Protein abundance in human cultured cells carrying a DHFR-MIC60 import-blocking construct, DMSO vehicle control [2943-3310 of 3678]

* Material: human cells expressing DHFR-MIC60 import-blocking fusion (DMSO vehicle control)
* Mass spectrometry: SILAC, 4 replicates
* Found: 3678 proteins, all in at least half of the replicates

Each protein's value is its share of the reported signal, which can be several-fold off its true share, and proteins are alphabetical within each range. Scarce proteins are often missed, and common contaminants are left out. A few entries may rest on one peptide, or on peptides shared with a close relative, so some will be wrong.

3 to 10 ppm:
Protein AAR2 homolog (AAR2); Mitochondrial potassium channel ATP-binding subunit (ABCB8); Isobutyryl-CoA dehydrogenase, mitochondrial (ACAD8); Arf-GAP with coiled-coil, ANK repeat and PH domain-containing protein 2 (ACAP2); Adenylate cyclase type 3 (ADCY3); Adenylate cyclase type 6 (ADCY6); Activity-dependent neuroprotector homeobox protein (ADNP); Actin filament-associated protein 1 (AFAP1); Arf-GAP with GTPase, ANK repeat and PH domain-containing protein 3 (AGAP3); Protein argonaute-2 (AGO2); Aldehyde dehydrogenase X, mitochondrial (ALDH1B1); Delta-1-pyrroline-5-carboxylate dehydrogenase, mitochondrial (ALDH4A1); Alpha-1,2-mannosyltransferase ALG9 (ALG9).
Ankyrin repeat domain-containing protein 13A (ANKRD13A); Brefeldin A-inhibited guanine nucleotide-exchange protein 1 (ARFGEF1); Rho guanine nucleotide exchange factor 5 (ARHGEF5); ADP-ribosylation factor-like protein 8A (ARL8A); Armadillo repeat-containing protein 10 (ARMC10); ATPase family AAA domain-containing protein 2 (ATAD2); Bifunctional purine biosynthesis protein ATIC (ATIC); Serine-protein kinase ATM (ATM); ATP synthase peripheral stalk subunit F6, mitochondrial (ATP5PF); V-type proton ATPase subunit D (ATP6V1D); Probable phospholipid-transporting ATPase IIA (ATP9A); ATP synthase mitochondrial F1 complex assembly factor 1 (ATPAF1); Aurora kinase B (AURKB).
2-oxoisovalerate dehydrogenase subunit beta, mitochondrial (BCKDHB); D-beta-hydroxybutyrate dehydrogenase, mitochondrial (BDH1); Bromodomain-containing protein 4 (BRD4); BSD domain-containing protein 1 (BSDC1); C2 domain-containing protein 5 (C2CD5); UPF0669 protein C6orf120 (C6orf120); UPF0598 protein C8orf82 (C8orf82); Calmodulin-regulated spectrin-associated protein 2 (CAMSAP2); Caspase-7 (CASP7); Chromobox protein homolog 8 (CBX8); Coiled-coil and C2 domain-containing protein 1A (CC2D1A); CD2-associated protein (CD2AP); Cell division cycle protein 27 homolog (CDC27).
Cdc42 effector protein 4 (CDC42EP4); Cyclin-dependent kinase 5 (CDK5); Cadherin EGF LAG seven-pass G-type receptor 1 (CELSR1); Chromatin assembly factor 1 subunit A (CHAF1A); Chromosome alignment-maintaining phosphoprotein 1 (CHAMP1); Chondroitin sulfate synthase 1 (CHSY1); CXADR-like membrane protein (CLMP); Metal transporter CNNM4 (CNNM4); CCR4-NOT transcription complex subunit 3 (CNOT3); CCR4-NOT transcription complex subunit 7 (CNOT7); Conserved oligomeric Golgi complex subunit 2 (COG2); Collagen alpha-1(IV) chain (COL4A1); COP9 signalosome complex subunit 7b (COPS7B).
Ubiquinone biosynthesis O-methyltransferase, mitochondrial (COQ3); Ubiquinone biosynthesis protein COQ9, mitochondrial (COQ9); Carboxypeptidase M (CPM); Capping protein-inhibiting regulator of actin dynamics (CRACD); Casein kinase I isoform gamma-3 (CSNK1G3); Procathepsin L (CTSL); DDB1- and CUL4-associated factor 1 (DCAF1); Probable ATP-dependent RNA helicase DDX10 (DDX10); ATP-dependent DNA helicase DDX31 (DDX31); DENN domain-containing protein 4C (DENND4C); Derlin-2 (DERL2); Dehydrodolichyl diphosphate synthase complex subunit DHDDS (DHDDS); Dehydrogenase/reductase SDR family member 13 (DHRS13).
ATP-dependent DNA/RNA helicase DHX36 (DHX36); DNA methyltransferase 1-associated protein 1 (DMAP1); DmX-like protein 2 (DMXL2); Dynein axonemal assembly factor 10 (DNAAF10); DnaJ homolog subfamily C member 30, mitochondrial (DNAJC30); Deoxyribonuclease-2-alpha (DNASE2); Deoxynucleotidyltransferase terminal-interacting protein 2 (DNTTIP2); Dedicator of cytokinesis protein 9 (DOCK9); Desmocollin-2 (DSC2); Thymidylate kinase (DTYMK); Elongation factor-like GTPase 1 (EFL1); Ephrin-B1 (EFNB1); Translation initiation factor eIF2B subunit alpha (EIF2B1).
Elongin-B (ELOB); Nuclease EXOG, mitochondrial (EXOG); Exosome complex component RRP40 (EXOSC3); Oxaloacetate tautomerase FAHD1, mitochondrial (FAHD1); Oxaloacetate tautomerase FAHD2A, mitochondrial (FAHD2A); Protein FAM114A2 (FAM114A2); Protein FAM234A (FAM234A); Protein FAM91A1 (FAM91A1); Tumor necrosis factor receptor superfamily member 6 (FAS); F-box/LRR-repeat protein 20 (FBXL20); Farnesyl pyrophosphate synthase (FDPS); Pre-mRNA 3'-end-processing factor FIP1 (FIP1L1); Mitochondrial fission 1 protein (FIS1).
Formin-like protein 1 (FMNL1); Focadhesin (FOCAD); Protein FRG1 (FRG1); Ferric-chelate reductase 1 (FRRS1); FYVE and coiled-coil domain-containing protein 1 (FYCO1); Lysophospholipase D GDPD1 (GDPD1); GH3 domain-containing protein (GHDC); mRNA export factor GLE1 (GLE1); Guanine nucleotide-binding protein subunit alpha-12 (GNA12); Golgi phosphoprotein 3-like (GOLPH3L); G patch domain-containing protein 4 (GPATCH4); G protein-regulated inducer of neurite outgrowth 1 (GPRIN1); GrpE protein homolog 2, mitochondrial (GRPEL2).
General transcription factor 3C polypeptide 5 (GTF3C5); Histone H3.2 (H3C15); HAUS augmin-like complex subunit 6 (HAUS6); HBS1-like protein (HBS1L); Hepatoma-derived growth factor-related protein 2 (HDGFL2); HEAT repeat-containing protein 5B (HEATR5B); HEAT repeat-containing protein 6 (HEATR6); Heme-binding protein 1 (HEBP1); Adenosine 5'-monophosphoramidase HINT2 (HINT2); Non-histone chromosomal protein HMG-14 (HMGN1); Heterogeneous nuclear ribonucleoprotein U-like protein 2 (HNRNPUL2); (3R)-3-hydroxyacyl-CoA dehydrogenase (HSD17B8); Heat shock 70 kDa protein 12A (HSPA12A).
Insulin-degrading enzyme (IDE); Integrator complex subunit 1 (INTS1); Integrator complex subunit 3 (INTS3); Integrator complex subunit 7 (INTS7); Insulin receptor substrate 2 (IRS2); Histone acetyltransferase KAT7 (KAT7); Kinesin-like protein KIF13A (KIF13A); Kinesin-like protein KIF21A (KIF21A); Protein KRI1 homolog (KRI1); Laminin subunit beta-3 (LAMB3); Ribosomal biogenesis protein LAS1L (LAS1L); Legumain (LGMN); Lipoma-preferred partner (LPP).
Low-density lipoprotein receptor-related protein 6 (LRP6); Leukotriene A-4 hydrolase (LTA4H); Leucine-zipper-like transcriptional regulator 1 (LZTR1); Mitochondrial assembly of ribosomal large subunit protein 1 (MALSU1); Mucosa-associated lymphoid tissue lymphoma translocation protein 1 (MALT1); Methylcrotonoyl-CoA carboxylase subunit alpha, mitochondrial (MCCC1); Mediator of RNA polymerase II transcription subunit 15 (MED15); Methionine aminopeptidase 1 (METAP1); eEF1A lysine and N-terminal methyltransferase (METTL13); Alpha-1,6-mannosyl-glycoprotein 2-beta-N-acetylglucosaminyltransferase (MGAT2); E3 ubiquitin-protein ligase MIB1 (MIB1); GATOR2 complex protein MIOS (MIOS); Malonyl-CoA decarboxylase, mitochondrial (MLYCD).
Vacuolar fusion protein MON1 homolog B (MON1B); Multiple PDZ domain protein (MPDZ); U3 small nucleolar ribonucleoprotein protein MPP10 (MPHOSPH10); Large ribosomal subunit protein bL21m (MRPL21); Large ribosomal subunit protein mL41 (MRPL41); Small ribosomal subunit protein bS6m (MRPS6); Myocardin-related transcription factor A (MRTFA); Mitochondrial ubiquitin ligase activator of NFKB 1 (MUL1); Multivesicular body subunit 12A (MVB12A); E3 ubiquitin-protein ligase MYCBP2 (MYCBP2); Unconventional myosin-Vc (MYO5C); Unconventional myosin-IXb (MYO9B); Condensin-2 complex subunit G2 (NCAPG2).
NCK-interacting protein with SH3 domain (NCKIPSD); NADH dehydrogenase [ubiquinone] 1 beta subcomplex subunit 8, mitochondrial (NDUFB8); 60S ribosome subunit biogenesis protein NIP7 homolog (NIP7); 60S ribosomal export protein NMD3 (NMD3); Nucleolar protein 14 (NOP14); Cytosolic purine 5'-nucleotidase (NT5C2); Cancer-related nucleoside-triphosphatase (NTPCR); Metalloendopeptidase OMA1, mitochondrial (OMA1); Oxysterol-binding protein-related protein 10 (OSBPL10); Oncostatin-M-specific receptor subunit beta (OSMR); Pannexin-1 (PANX1); PEST proteolytic signal-containing nuclear protein (PCNP); Pecanex-like protein 3 (PCNX3).
Proprotein convertase subtilisin/kexin type 9 (PCSK9); All trans-polyprenyl-diphosphate synthase PDSS2 (PDSS2); Phosphoribosylformylglycinamidine synthase (PFAS); GPI ethanolamine phosphate transferase 1 (PIGN); Phosphatidylinositol N-acetylglucosaminyltransferase subunit Q (PIGQ); Phosphatidylinositol 4-phosphate 3-kinase C2 domain-containing subunit beta (PIK3C2B); Perilipin-4 (PLIN4); Pleiotropic regulator 1 (PLRG1); Plexin-C1 (PLXNC1); Podocalyxin-like protein 2 (PODXL2); Protein O-glucosyltransferase 3 (POGLUT3); Protein O-linked-mannose beta-1,4-N-acetylglucosaminyltransferase 2 (POMGNT2); Ribonucleases P/MRP protein subunit POP1 (POP1).
Peptidyl-prolyl cis-trans isomerase D (PPID); RelA-associated inhibitor (PPP1R13L); Neurabin-2 (PPP1R9B); Serine/threonine-protein phosphatase 2A 55 kDa regulatory subunit B alpha isoform (PPP2R2A); Protein PRRC2B (PRRC2B); Proteasome activator complex subunit 2 (PSME2); Proteasome assembly chaperone 1 (PSMG1); Queuine tRNA-ribosyltransferase catalytic subunit 1 (QTRT1); Ras-related protein Rab-24 (RAB24); Ras-related protein Rab-6D (RAB6D); Ran-binding protein 6 (RANBP6); Ras-related protein Rap-2b (RAP2B); RB1-inducible coiled-coil protein 1 (RB1CC1).
Histone-binding protein RBBP4 (RBBP4); RNA-binding protein 12B (RBM12B); Probable RNA-binding protein 19 (RBM19); RNA-binding protein 26 (RBM26); RAB7A-interacting MON1-CCZ1 complex subunit 1 (RIMOC1); Rho family-interacting cell polarization regulator 1 (RIPOR1); Ribosome production factor 2 homolog (RPF2); Ribosomal protein eL22-like (RPL22L1); Ribonuclease P protein subunit p30 (RPP30); Regulation of nuclear pre-mRNA domain-containing protein 1B (RPRD1B); Ribonucleoside-diphosphate reductase subunit M2 (RRM2); RUS family member 1 (RUSF1); Protein Smaug homolog 2 (SAMD4B).
Histone deacetylase complex subunit SAP18 (SAP18); Small COPII coat GTPase SAR1A (SAR1A); Sec1 family domain-containing protein 2 (SCFD2); Endophilin-B2 (SH3GLB2); SH3 and PX domain-containing protein 2A (SH3PXD2A); Signal-induced proliferation-associated protein 1 (SIPA1); Solute carrier family 12 member 7 (SLC12A7); Solute carrier family 25 member 35 (SLC25A35); Nucleotide sugar transporter SLC35B4 (SLC35B4); Nucleotide sugar transporter SLC35D1 (SLC35D1); Sodium/myo-inositol cotransporter (SLC5A3); Solute carrier organic anion transporter family member 3A1 (SLCO3A1); SAFB-like transcription modulator (SLTM).
SWI/SNF-related matrix-associated actin-dependent regulator of chromatin subfamily A member 2 (SMARCA2); SWI/SNF-related matrix-associated actin-dependent regulator of chromatin subfamily D member 2 (SMARCD2); Small integral membrane protein 12 (SMIM12); Sphingomyelin phosphodiesterase (SMPD1); Synaptosomal-associated protein 25 (SNAP25); Ankyrin repeat domain-containing protein SOWAHC (SOWAHC); Cytospin-A (SPECC1L); SPRY domain-containing protein 7 (SPRYD7); Spectrin beta chain, erythrocytic (SPTB); Proto-oncogene tyrosine-protein kinase Src (SRC); Serine/arginine-rich splicing factor 4 (SRSF4); Signal transducing adapter molecule 2 (STAM2); Double-stranded RNA-binding protein Staufen homolog 2 (STAU2).
Metalloreductase STEAP3 (STEAP3); Serine/threonine-protein kinase 10 (STK10); SUN domain-containing ossification factor (SUCO); Serine/threonine-protein kinase TAO3 (TAOK3); Tectonic-3 (TCTN3); Acyl-coenzyme A thioesterase THEM4 (THEM4); THO complex subunit 6 (THOC6); Transmembrane protein 128 (TMEM128); Transmembrane protein 256 (TMEM256); Mechanosensitive cation channel TMEM63A (TMEM63A); Mechanosensitive cation channel TMEM63B (TMEM63B); Transmembrane and ubiquitin-like domain-containing protein 2 (TMUB2); Thioredoxin-related transmembrane protein 4 (TMX4).
Tensin-3 (TNS3); Target of EGR1 protein 1 (TOE1); Mitochondrial import receptor subunit TOM6 homolog (TOMM6); Apoptosis-stimulating of p53 protein 2 (TP53BP2); Two pore channel protein 1 (TPCN1); Trafficking protein particle complex subunit 8 (TRAPPC8); E3 ubiquitin-protein ligase TRIP12 (TRIP12); Mitochondrial tRNA-specific 2-thiouridylase 1 (TRMU); Transient receptor potential cation channel subfamily M member 7 (TRPM7); Transformation/transcription domain-associated protein (TRRAP); Tetratricopeptide repeat protein 19, mitochondrial (TTC19); Tetratricopeptide repeat protein 27 (TTC27); Dual specificity protein kinase TTK (TTK).
Titin (TTN); Protein tweety homolog 3 (TTYH3); Gamma-tubulin complex component 3 (TUBGCP3); Thioredoxin domain-containing protein 15 (TXNDC15); Thymidylate synthase (TYMS); Ubiquitin-conjugating enzyme E2 Z (UBE2Z); Ubiquitin-protein ligase E3C (UBE3C); Ubiquitin domain-containing protein 2 (UBTD2); UBX domain-containing protein 7 (UBXN7); UTP--glucose-1-phosphate uridylyltransferase (UGP2); Ubiquinol-cytochrome c reductase complex assembly factor 2 (UQCC2); USP6 N-terminal-like protein (USP6NL); Ubiquitin carboxyl-terminal hydrolase 8 (USP8).
Very low-density lipoprotein receptor (VLDLR); Vacuolar protein sorting-associated protein 41 homolog (VPS41); Vacuolar protein sorting-associated protein VTA1 homolog (VTA1); WW domain-containing adapter protein with coiled-coil (WAC); WASH complex subunit 2A (WASHC2A); pre-mRNA 3' end processing protein WDR33 (WDR33); WD repeat-containing protein 44 (WDR44); Serine/threonine-protein kinase WNK2 (WNK2); Exportin-6 (XPO6); Solute carrier family 53 member 1 (XPR1); E3 ubiquitin-protein ligase ZNF598 (ZNF598); Cytoplasmic 60S subunit biogenesis factor ZNF622 (ZNF622); Zinc finger protein 638 (ZNF638).
NFX1-type zinc finger-containing protein 1 (ZNFX1).

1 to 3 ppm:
Protein AATF (AATF); Abl interactor 1 (ABI1); Short-chain specific acyl-CoA dehydrogenase, mitochondrial (ACADS); Beta-centractin (ACTR1B); ADP-ribosylhydrolase ARH3 (ADPRS); 1-acyl-sn-glycerol-3-phosphate acyltransferase alpha (AGPAT1); Type-1 angiotensin II receptor-associated protein (AGTRAP); Anaphase-promoting complex subunit 1 (ANAPC1).
Acidic leucine-rich nuclear phosphoprotein 32 family member A (ANP32A); AT-rich interactive domain-containing protein 1A (ARID1A); Arylsulfatase A (ARSA); V-type proton ATPase 116 kDa subunit a 4 (ATP6V0A4); Serine/threonine-protein kinase ATR (ATR); BH3-interacting domain death agonist (BID); BMP-2-inducible protein kinase (BMP2K); Uncharacterized protein C1orf226 (C1orf226).
Cold-inducible RNA-binding protein (CIRBP); H(+)/Cl(-) exchange transporter 5 (CLCN5); CCR4-NOT transcription complex subunit 10 (CNOT10); Pre-mRNA-splicing factor CWC22 homolog (CWC22); CWF19-like protein 1 (CWF19L1); Dedicator of cytokinesis protein 1 (DOCK1); Dolichol kinase (DOLK); ESF1 homolog (ESF1).
Exocyst complex component 6 (EXOC6); Exosome complex component 10 (EXOSC10); Exosome complex component RRP4 (EXOSC2); Fatty acid desaturase 3 (FADS3); Protein NOXP20 (FAM114A1); Beta-galactosidase-1-like protein 2 (GLB1L2); D-glucuronyl C5-epimerase (GLCE); N-acetylglucosamine-1-phosphotransferase subunits alpha/beta (GNPTAB).
Protein GPR108 (GPR108); Heterogeneous nuclear ribonucleoprotein L-like (HNRNPLL); Huntingtin (HTT); Pre-mRNA-splicing factor ISY1 homolog (ISY1); ER lumen protein-retaining receptor 1 (KDELR1); Laminin subunit gamma-3 (LAMC3); La-related protein 7 (LARP7); Melanoma-associated antigen 1 (MAGEA1).
Microtubule-associated protein 1S (MAP1S); DNA mismatch repair protein Mlh1 (MLH1); Mortality factor 4-like protein 2 (MORF4L2); Small ribosomal subunit protein mS33 (MRPS33); N-acetylneuraminate-9-phosphate synthase (NANS); Ubiquitin-like protein NEDD8 (NEDD8); Origin recognition complex subunit 3 (ORC3); Origin recognition complex subunit 4 (ORC4).
PHD finger protein 6 (PHF6); Serine/threonine-protein kinase N3 (PKN3); Nuclear envelope pore membrane protein POM 121C (POM121C); Serine/threonine-protein phosphatase 2A 56 kDa regulatory subunit alpha isoform (PPP2R5A); Serine/threonine-protein phosphatase 6 regulatory subunit 1 (PPP6R1); Presenilin-1 (PSEN1); Ras-related protein Rab-43 (RAB43); Ras GTPase-activating protein nGAP (RASAL2).
RNA-binding protein 15 (RBM15); Regulator of microtubule dynamics protein 1 (RMDN1); RNA polymerase I-specific transcription initiation factor RRN3 (RRN3); SR-related and CTD-associated factor 8 (SCAF8); Vesicle-trafficking protein SEC22a (SEC22A); SEC23-interacting protein (SEC23IP); 14-3-3 protein sigma (SFN); SH2 domain-containing protein 4A (SH2D4A).
Solute carrier family 35 member F2 (SLC35F2); Beta-1-syntrophin (SNTB1); SLIT-ROBO Rho GTPase-activating protein 2 (SRGAP2); Serine/threonine-protein kinase 24 (STK24); Spermatid perinuclear RNA-binding protein (STRBP); Syntaxin-11 (STX11); Synaptojanin-1 (SYNJ1); Synergin gamma (SYNRG).
TBC1 domain family member 10B (TBC1D10B); TBC1 domain family member 9B (TBC1D9B); Transmembrane protein 209 (TMEM209); Ubiquitin-conjugating enzyme E2 S (UBE2S); Ubiquitin conjugation factor E4 B (UBE4B); UBX domain-containing protein 8 (UBXN8); Unhealthy ribosome biogenesis protein 2 homolog (URB2); Vacuolar protein sorting-associated protein 11 homolog (VPS11).
Zinc finger CCCH domain-containing protein 7B (ZC3H7B).